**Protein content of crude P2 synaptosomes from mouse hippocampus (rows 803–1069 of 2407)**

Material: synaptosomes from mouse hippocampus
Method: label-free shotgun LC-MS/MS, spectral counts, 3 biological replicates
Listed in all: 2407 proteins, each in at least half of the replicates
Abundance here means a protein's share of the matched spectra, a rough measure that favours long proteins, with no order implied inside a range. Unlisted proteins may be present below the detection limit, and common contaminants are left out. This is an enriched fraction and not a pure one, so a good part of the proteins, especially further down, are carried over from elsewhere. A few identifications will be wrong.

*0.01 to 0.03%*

| Symbol | Name | Known location |
| --- | --- | --- |
| Abhd10 | Palmitoyl-protein thioesterase ABHD10, mitochondrial | mitochondrion |
| Abi1 | Abl interactor 1 | cytoplasm and nucleus |
| Acly | ATP-citrate synthase | cytoplasm and cytosol |
| Acp6 | Lysophosphatidic acid phosphatase type 6 | mitochondrion |
| Acsbg1 | Long-chain-fatty-acid--CoA ligase ACSBG1 | cytoplasm and cytoplasmic vesicle |
| Acsf2 | Medium-chain acyl-CoA ligase ACSF2, mitochondrial | mitochondrion |
| Actr10 | Actin-related protein 10 | cytoplasm and cytoskeleton |
| Adam22 | Disintegrin and metalloproteinase domain-containing protein 22 | cell membrane and cell projection |
| Ahcyl1 | S-adenosylhomocysteine hydrolase-like protein 1 | endoplasmic reticulum and cytoplasm |
| Aifm1 | Apoptosis-inducing factor 1, mitochondrial | mitochondrion and cytoplasm |
| Ak5 | Adenylate kinase isoenzyme 5 | cytoplasm |
| Aldh7a1 | Alpha-aminoadipic semialdehyde dehydrogenase | cytoplasm and cytosol |
| App | Amyloid-beta precursor protein | cell membrane and membrane |
| Arf5 | ADP-ribosylation factor 5 | Golgi and cytoplasm |
| Arfip2 | Arfaptin-2 | Golgi |
| Arhgap44 | Rho GTPase-activating protein 44 | cell projection and dendritic spine |
| Arl8a | ADP-ribosylation factor-like protein 8A | late endosome membrane and lysosome |
| Arpc5 | Actin-related protein 2/3 complex subunit 5 | cytoplasm and cytoskeleton |
| Atp5if1 | ATPase inhibitor, mitochondrial | mitochondrion |
| Bcas1 | Breast carcinoma-amplified sequence 1 homolog | cytoplasm |
| Bcl2l13 | Bcl-2-like protein 13 | mitochondrion |
| Bcs1l | Mitochondrial chaperone BCS1 | mitochondrion |
| Brk1 | Protein BRICK1 | cytoplasm and cytoskeleton |
| Bsg | Basigin | cell membrane and photoreceptor inner segment |
| Cadm3 | Cell adhesion molecule 3 | cell membrane and cell junction |
| Camk2d | Calcium/calmodulin-dependent protein kinase type II subunit delta | cell membrane and sarcolemma |
| Camsap3 | Calmodulin-regulated spectrin-associated protein 3 | cytoplasm and cytoskeleton |
| Caprin1 | Caprin-1 | cytoplasm and cytoplasmic ribonucleoprotein granule |
| Ccdc51 | Mitochondrial potassium channel | mitochondrion |
| Cd9 | CD9 antigen | cell membrane and membrane |
| Cdc42 | Cell division control protein 42 homolog | cell membrane and midbody |
| Chmp6 | Charged multivesicular body protein 6 | endomembrane system and endosome membrane |
| Chp1 | Calcineurin B homologous protein 1 | nucleus and cytoplasm |
| Clpb | Mitochondrial disaggregase | mitochondrion |
| Clta | Clathrin light chain A | cytoplasmic vesicle membrane and membrane |
| Cltb | Clathrin light chain B | cytoplasmic vesicle membrane and membrane |
| Clu | Clusterin | secreted and nucleus |
| Cmpk2 | UMP-CMP kinase 2, mitochondrial | mitochondrion |
| Cnksr2 | Connector enhancer of kinase suppressor of ras 2 | cytoplasm and membrane |
| Cnpy2 | Protein canopy homolog 2 | endoplasmic reticulum |
| Cntnap1 | Contactin-associated protein 1 | membrane and cell junction |
| Cops2 | COP9 signalosome complex subunit 2 | cytoplasm and nucleus |
| Cops3 | COP9 signalosome complex subunit 3 | cytoplasm and nucleus |
| Cops7a | COP9 signalosome complex subunit 7a | cytoplasm and nucleus |
| Coro1a | Coronin-1A | cytoplasm and cytoskeleton |
| Csnk2a2 | Casein kinase II subunit alpha' | nucleus and cytoplasm |
| Csnk2b | Casein kinase II subunit beta | nucleus |
| Cspg5 | Chondroitin sulfate proteoglycan 5 | cell membrane and synaptic cell membrane |
| Ctnna1 | Catenin alpha-1 | cytoplasm and cytoskeleton |
| Cttn | Src substrate cortactin | cytoplasm and cytoskeleton |
| Cyb5a | Cytochrome b5 | endoplasmic reticulum and microsome membrane |
| Cyb5r1 | NADH-cytochrome b5 reductase 1 | membrane |
| Dap3 | Small ribosomal subunit protein mS29 | mitochondrion |
| Dbt | Lipoamide acyltransferase component of branched-chain alpha-keto acid dehydrogenase complex, mitochondrial | mitochondrion |
| Dctn3 | Dynactin subunit 3 | cytoplasm and cytoskeleton |
| Ddah2 | Putative hydrolase DDAH2 | cytoplasm and mitochondrion |
| Ddost | Dolichyl-diphosphooligosaccharide--protein glycosyltransferase 48 kDa subunit | endoplasmic reticulum |
| Dhodh | Dihydroorotate dehydrogenase (quinone), mitochondrial | mitochondrion |
| Diablo | Diablo IAP-binding mitochondrial protein | mitochondrion and cytoplasm |
| Dlg3 | Disks large homolog 3 |  |
| Dmac2l | ATP synthase subunit s, mitochondrial | mitochondrion |
| Dnajc3 | DnaJ homolog subfamily C member 3 | endoplasmic reticulum |
| Dync1li2 | Cytoplasmic dynein 1 light intermediate chain 2 | cytoplasm and cytoskeleton |
| Ech1 | Delta(3,5)-Delta(2,4)-dienoyl-CoA isomerase, mitochondrial | mitochondrion and peroxisome |
| Eci2 | Enoyl-CoA delta isomerase 2 | mitochondrion and peroxisome |
| Eef1b | Elongation factor 1-beta |  |
| Eif3a | Eukaryotic translation initiation factor 3 subunit A | cytoplasm and cytoskeleton |
| Eif3e | Eukaryotic translation initiation factor 3 subunit E | cytoplasm and nucleus |
| Eif4b | Eukaryotic translation initiation factor 4B |  |
| Eif4h | Eukaryotic translation initiation factor 4H | cytoplasm and perinuclear region |
| Emc2 | ER membrane protein complex subunit 2 | endoplasmic reticulum |
| Endod1 | Endonuclease domain-containing 1 protein | secreted |
| Epn2 | Epsin-2 | cytoplasm |
| Ero1a | ERO1-like protein alpha | endoplasmic reticulum and Golgi |
| Exoc5 | Exocyst complex component 5 | cytoplasm and midbody |
| Faah | Fatty-acid amide hydrolase 1 | endoplasmic reticulum and Golgi |
| Fabp5 | Fatty acid-binding protein 5 | cytoplasm and nucleus |
| Fahd2a | Oxaloacetate tautomerase Fahd2a, mitochondrial | mitochondrion |
| Fmnl1 | Formin-like protein 1 | cytoplasm and cell membrane |
| Fxyd6 | FXYD domain-containing ion transport regulator 6 | cell membrane |
| Gad1 | Glutamate decarboxylase 1 |  |
| Gad2 | Glutamate decarboxylase 2 | cytoplasm and cytosol |
| Gdpd1 | Lysophospholipase D GDPD1 | cytoplasm and membrane |
| Ghitm | Growth hormone-inducible transmembrane protein | mitochondrion |
| Gid8 | Glucose-induced degradation protein 8 homolog | cytoplasm and nucleus |
| Git1 | ARF GTPase-activating protein GIT1 | cytoplasm and presynapse |
| Glod4 | Glyoxalase domain-containing protein 4 | mitochondrion |
| Glrx5 | Glutaredoxin-related protein 5, mitochondrial | mitochondrion |
| Gmfb | Glia maturation factor beta |  |
| Golph3 | Golgi phosphoprotein 3 | Golgi and mitochondrion |
| Gpd1 | Glycerol-3-phosphate dehydrogenase [NAD(+)], cytoplasmic | cytoplasm |
| Gps1 | COP9 signalosome complex subunit 1 | cytoplasm and nucleus |
| Grb2 | Growth factor receptor-bound protein 2 | nucleus and cytoplasm |
| Gria1 | Glutamate receptor 1 | cell membrane and endoplasmic reticulum |
| Gripap1 | GRIP1-associated protein 1 | early endosome membrane and recycling endosome membrane |
| Gsta4 | Glutathione S-transferase A4 | cytoplasm |
| Gstz1 | Maleylacetoacetate isomerase | cytoplasm |
| H1-2/H1-3 | Histone H1.2 | nucleus and chromosome |
| H4c1 | Histone H4 | nucleus and chromosome |
| Hbb-b1 | Hemoglobin subunit beta-1 |  |
| Hccs | Holocytochrome c-type synthase | mitochondrion and membrane |
| Hddc2 | 5'-deoxynucleotidase HDDC2 |  |
| Hdhd3 | Haloacid dehalogenase-like hydrolase domain-containing protein 3 |  |
| Hepacam | Hepatic and glial cell adhesion molecule | cytoplasm and cell membrane |
| Hgs | Hepatocyte growth factor-regulated tyrosine kinase substrate | cytoplasm and early endosome membrane |
| Hip1r | Huntingtin-interacting protein 1-related protein | cytoplasm and perinuclear region |
| Hscb | Iron-sulfur cluster co-chaperone protein HscB | cytoplasm and mitochondrion |
| Hsd17b11 | Estradiol 17-beta-dehydrogenase 11 | endoplasmic reticulum and lipid droplet |
| Hsd17b12 | Very-long-chain 3-oxoacyl-CoA reductase | endoplasmic reticulum |
| Hsdl1 | Inactive hydroxysteroid dehydrogenase-like protein 1 | mitochondrion |
| Idh1 | Isocitrate dehydrogenase [NADP] cytoplasmic | cytoplasm and cytosol |
| Idi1 | Isopentenyl-diphosphate Delta-isomerase 1 | peroxisome |
| Igsf8 | Immunoglobulin superfamily member 8 | cell membrane |
| Iqsec1 | IQ motif and SEC7 domain-containing protein 1 | cytoplasm and nucleus |
| Itgb1 | Integrin beta-1 | cell membrane and cell projection |
| Kgd4 | Alpha-ketoglutarate dehydrogenase component 4 | mitochondrion |
| Kiaa0513 | Uncharacterized protein KIAA0513 |  |
| Klc2 | Kinesin light chain 2 | cytoplasm and cytoskeleton |
| Lactb | Serine beta-lactamase-like protein LACTB, mitochondrial | mitochondrion |
| Lamtor1 | Ragulator complex protein LAMTOR1 | lysosome and late endosome membrane |
| Lancl1 | Glutathione S-transferase LANCL1 | cytoplasm and cell membrane |
| Lin7a | Protein lin-7 homolog A | cell membrane and basolateral cell membrane |
| Lrp1 | Prolow-density lipoprotein receptor-related protein 1 | cell membrane and membrane |
| Lypla2 | Acyl-protein thioesterase 2 | cytoplasm |
| Maob | Amine oxidase [flavin-containing] B | mitochondrion |
| Map7d1 | MAP7 domain-containing protein 1 | cytoplasm and cytoskeleton |
| Marchf5 | E3 ubiquitin-protein ligase MARCHF5 | mitochondrion and endoplasmic reticulum |
| Mcat | Malonyl-CoA-acyl carrier protein transacylase, mitochondrial | mitochondrion |
| Me1 | NADP-dependent malic enzyme | cytoplasm |
| Mgll | Monoglyceride lipase | cytoplasm and cytosol |
| Mia3 | Transport and Golgi organization protein 1 homolog | endoplasmic reticulum |
| Mipep | Mitochondrial intermediate peptidase | mitochondrion |
| Mlycd | Malonyl-CoA decarboxylase, mitochondrial | cytoplasm and mitochondrion |
| Mmab | Corrinoid adenosyltransferase MMAB | mitochondrion |
| Mob4 | MOB-like protein phocein | cytoplasm and perinuclear region |
| Mpp2 | MAGUK p55 subfamily member 2 | cell projection and dendrite |
| Mrpl10 | Large ribosomal subunit protein uL10m | mitochondrion |
| Mrpl11 | Large ribosomal subunit protein uL11m | mitochondrion |
| Mrpl15 | Large ribosomal subunit protein uL15m | mitochondrion |
| Mrpl28 | Large ribosomal subunit protein bL28m | mitochondrion |
| Mrpl38 | Large ribosomal subunit protein mL38 | mitochondrion |
| Mrpl46 | Large ribosomal subunit protein mL46 | mitochondrion |
| Mrps30 | Large ribosomal subunit protein mL65 | mitochondrion |
| Mrps34 | Small ribosomal subunit protein mS34 | mitochondrion |
| mt-Nd2 | NADH-ubiquinone oxidoreductase chain 2 | mitochondrion |
| Mtnd1 | NADH-ubiquinone oxidoreductase chain 1 | mitochondrion |
| Mtpn | Myotrophin | cytoplasm and nucleus |
| Myo18a | Unconventional myosin-XVIIIa | Golgi and cytoplasm |
| Nap1l1 | Nucleosome assembly protein 1-like 1 | nucleus and cytoplasm |
| Nceh1 | Neutral cholesterol ester hydrolase 1 | cell membrane and microsome |
| Ndel1 | Nuclear distribution protein nudE-like 1 | cytoplasm and cytoskeleton |
| Ndufa3 | NADH dehydrogenase [ubiquinone] 1 alpha subcomplex subunit 3 | mitochondrion |
| Ndufs7 | NADH dehydrogenase [ubiquinone] iron-sulfur protein 7, mitochondrial | mitochondrion |
| Nfs1 | Cysteine desulfurase | mitochondrion |
| Nfu1 | NFU1 iron-sulfur cluster scaffold homolog, mitochondrial | mitochondrion and cytoplasm |
| Nipsnap3b | Protein NipSnap homolog 3B | cytoplasm and cytosol |
| Nme2 | Nucleoside diphosphate kinase B | cytoplasm and cell projection |
| Nptx1 | Neuronal pentraxin-1 | secreted and cytoplasmic vesicle |
| Nsfl1c | NSFL1 cofactor p47 | nucleus and Golgi |
| Nt5c | 5'(3')-deoxyribonucleotidase, cytosolic type | cytoplasm |
| Nt5m | 5'(3')-deoxyribonucleotidase, mitochondrial | mitochondrion |
| Ntrk2 | BDNF/NT-3 growth factors receptor | cell membrane and endosome membrane |
| Nucb2 | Nucleobindin-2 | cytoplasm and perikaryon |
| Omg | Oligodendrocyte-myelin glycoprotein | cell membrane |
| Pafah1b2 | Platelet-activating factor acetylhydrolase IB subunit alpha2 | cytoplasm |
| Pakap | PALM2-AKAP2 fusion protein | apical cell membrane |
| Pdxk | Pyridoxal kinase | cytoplasm and cytosol |
| Pdxp | Chronophin | cytoplasm and cytosol |
| Pex14 | Peroxisomal membrane protein PEX14 | peroxisome |
| Pfdn5 | Prefoldin subunit 5 | nucleus |
| Pfkl | ATP-dependent 6-phosphofructokinase, liver type | cytoplasm |
| Pfn2 | Profilin-2 | cytoplasm and cytoskeleton |
| Pgm1 | Phosphoglucomutase-1 | cytoplasm |
| Pigs | GPI-anchor transamidase component PIGS | endoplasmic reticulum |
| Pip5k1c | Phosphatidylinositol 4-phosphate 5-kinase type-1 gamma | cell membrane and endomembrane system |
| Plxna4 | Plexin-A4 | cell membrane |
| Pmpcb | Mitochondrial-processing peptidase subunit beta | mitochondrion |
| Pnp | Purine nucleoside phosphorylase | cytoplasm |
| Ppid | Peptidyl-prolyl cis-trans isomerase D | cytoplasm and nucleus |
| Ppp2ca | Serine/threonine-protein phosphatase 2A catalytic subunit alpha isoform | cytoplasm and nucleus |
| Ppp2r5c | Serine/threonine-protein phosphatase 2A 56 kDa regulatory subunit gamma isoform | nucleus and chromosome |
| Prkaca | cAMP-dependent protein kinase catalytic subunit alpha | cytoplasm and cell membrane |
| Prkcb | Protein kinase C beta type | cytoplasm and nucleus |
| Prkce | Protein kinase C epsilon type | cytoplasm and cytoskeleton |
| Prkcsh | Glucosidase 2 subunit beta | endoplasmic reticulum |
| Prrt1 | Proline-rich transmembrane protein 1 | cell membrane and synapse |
| Psd3 | PH and SEC7 domain-containing protein 3 | cell membrane and cell projection |
| Psma1 | Proteasome subunit alpha type-1 | cytoplasm and nucleus |
| Psma7 | Proteasome subunit alpha type-7 | cytoplasm and nucleus |
| Psmc1 | 26S proteasome regulatory subunit 4 | cytoplasm and nucleus |
| Psmd13 | 26S proteasome non-ATPase regulatory subunit 13 |  |
| Psmd2 | 26S proteasome non-ATPase regulatory subunit 2 |  |
| Psmd5 | 26S proteasome non-ATPase regulatory subunit 5 |  |
| Psme1 | Proteasome activator complex subunit 1 |  |
| Psme2 | Proteasome activator complex subunit 2 |  |
| Ptprs/Ptprd | Receptor-type tyrosine-protein phosphatase S | cell membrane and cell projection |
| Ptprz1 | Receptor-type tyrosine-protein phosphatase zeta | cell membrane and secreted |
| Pura | Transcriptional activator protein Pur-alpha | nucleus |
| Qdpr | Dihydropteridine reductase |  |
| Rab18 | Ras-related protein Rab-18 | endoplasmic reticulum and Golgi |
| Rab24 | Ras-related protein Rab-24 | cytoplasm and cytosol |
| Rab3b | Ras-related protein Rab-3B | cell membrane and Golgi |
| Ranbp1 | Ran-specific GTPase-activating protein |  |
| Rdh14 | Retinol dehydrogenase 14 |  |
| Rdx | Radixin | cell membrane and cytoplasm |
| Reep5 | Receptor expression-enhancing protein 5 | endoplasmic reticulum and sarcoplasmic reticulum membrane |
| Rexo2 | Oligoribonuclease, mitochondrial | mitochondrion and cytoplasm |
| Rpl10 | Large ribosomal subunit protein uL16 | cytoplasm |
| Rpl12 | Large ribosomal subunit protein uL11 | cytoplasm |
| Rpl13 | Large ribosomal subunit protein eL13 | cytoplasm |
| Rpl17 | Large ribosomal subunit protein uL22 | cytoplasm |
| Rpl18 | Large ribosomal subunit protein eL18 | cytoplasm and cytosol |
| Rpl23a | Large ribosomal subunit protein uL23 | cytoplasm and nucleus |
| Rpl4 | Large ribosomal subunit protein uL4 | cytoplasm |
| Rpl6 | Large ribosomal subunit protein eL6 | cytoplasm and cytosol |
| Rps13 | Small ribosomal subunit protein uS15 | cytoplasm and nucleus |
| Rps18 | Small ribosomal subunit protein uS13 | cytoplasm |
| Rps3a | Small ribosomal subunit protein eS1 | cytoplasm and nucleus |
| Rps5 | Small ribosomal subunit protein uS7 | cytoplasm and nucleus |
| Sacm1l | Phosphatidylinositol-3-phosphatase SAC1 | endoplasmic reticulum and Golgi |
| Sars1 | Serine--tRNA ligase, cytoplasmic | cytoplasm and nucleus |
| Scg2 | Secretogranin-2 | secreted |
| Sdhc | Succinate dehydrogenase cytochrome b560 subunit, mitochondrial | mitochondrion |
| Septin6 | Septin-6 | cytoplasm and cytoskeleton |
| Sgta | Small glutamine-rich tetratricopeptide repeat-containing protein alpha | cytoplasm and nucleus |
| Sh3gl3 | Endophilin-A3 | cytoplasm and early endosome membrane |
| Sh3glb1 | Endophilin-B1 | cytoplasm and Golgi |
| Slc25a42 | Mitochondrial coenzyme A transporter SLC25A42 | mitochondrion |
| Slc25a46 | Mitochondrial outer membrane protein SLC25A46 | mitochondrion |
| Slc2a3 | Solute carrier family 2, facilitated glucose transporter member 3 | cell membrane and perikaryon |
| Slc4a4 | Electrogenic sodium bicarbonate cotransporter 1 | basolateral cell membrane and cell membrane |
| Slc6a17 | Sodium-dependent neutral amino acid transporter SLC6A17 | cytoplasmic vesicle and secretory vesicle |
| Snap29 | Synaptosomal-associated protein 29 | cytoplasm and Golgi |
| Snx2 | Sorting nexin-2 | early endosome membrane and cell projection |
| Snx4 | Sorting nexin-4 | early endosome and early endosome membrane |
| Snx6 | Sorting nexin-6 | early endosome membrane and cytoplasmic vesicle |
| Sod1 | Superoxide dismutase [Cu-Zn] | cytoplasm and nucleus |
| Spr | Sepiapterin reductase | cytoplasm |
| Srgap2 | SLIT-ROBO Rho GTPase-activating protein 2 | cell membrane and cell projection |
| Stmn1 | Stathmin | cytoplasm and cytoskeleton |
| Stx8 | Syntaxin-8 | membrane |
| Sv2a | Synaptic vesicle glycoprotein 2A | presynapse and cytoplasmic vesicle |
| Syngr1 | Synaptogyrin-1 | cytoplasmic vesicle and secretory vesicle |
| Taldo1 | Transaldolase | nucleus and cytoplasm |
| Tdrkh | Tudor and KH domain-containing protein | cytoplasm and mitochondrion |
| Tecr | Very-long-chain enoyl-CoA reductase | endoplasmic reticulum |
| Thnsl1 | Threonine synthase-like 1 |  |
| Timm10b | Mitochondrial import inner membrane translocase subunit Tim10 B | mitochondrion |
| Timm13 | Mitochondrial import inner membrane translocase subunit Tim13 | mitochondrion |
| Tm9sf2 | Transmembrane 9 superfamily member 2 | endosome membrane and Golgi |
| Tmem65 | Transmembrane protein 65 | cell membrane and mitochondrion |
| Tollip | Toll-interacting protein | cytoplasm and endosome |
| Tomm20 | Mitochondrial import receptor subunit TOM20 homolog | mitochondrion |
| Tubb2b | Tubulin beta-2B chain | cytoplasm and cytoskeleton |
| Txn2 | Thioredoxin, mitochondrial | mitochondrion |
| Ubb/Ubc/Rps27a/… | Polyubiquitin-B | cytoplasm and nucleus |
| Ube2n | Ubiquitin-conjugating enzyme E2 N | nucleus and cytoplasm |
| Ubxn6 | UBX domain-containing protein 6 | cytoplasm and cytosol |
| Uqcr10 | Cytochrome b-c1 complex subunit 9 | mitochondrion |
| Uqcrh | Cytochrome b-c1 complex subunit 6, mitochondrial | mitochondrion |
| Vamp4 | Vesicle-associated membrane protein 4 | Golgi |
| Vars1 | Valine--tRNA ligase |  |
| Vps28 | Vacuolar protein sorting-associated protein 28 homolog | cell membrane and late endosome membrane |
| Vps45 | Vacuolar protein sorting-associated protein 45 | Golgi and endosome membrane |
| Vti1b | Vesicle transport through interaction with t-SNAREs homolog 1B | early endosome membrane and late endosome membrane |
| Wasf3 | Actin-binding protein WASF3 | cytoplasm and cytoskeleton |
| Wfs1 | Wolframin | endoplasmic reticulum and cytoplasmic vesicle |